# LOC100170734 Peroxisomal 3-ketoacyl-CoA thiolase, Glycine max

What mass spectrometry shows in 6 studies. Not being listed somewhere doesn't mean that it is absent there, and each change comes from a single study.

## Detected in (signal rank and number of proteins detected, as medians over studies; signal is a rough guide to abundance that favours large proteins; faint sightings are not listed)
• alternative protein food; no. 280 of 4300 (1 study)
• tofu; no. 170 of 1300 (1 study)
• root; no. 420 of 5500 (1 study)
• leaf; no. 520 of 4500 (2 studies, 340 to 700)
• miso (microbial community with Glycine max); no. 610 of 1200 (1 study)
• tempeh (microbial community with Glycine max); no. 670 of 1100 (1 study)
• radicle; no. 1200 of 3100 (1 study)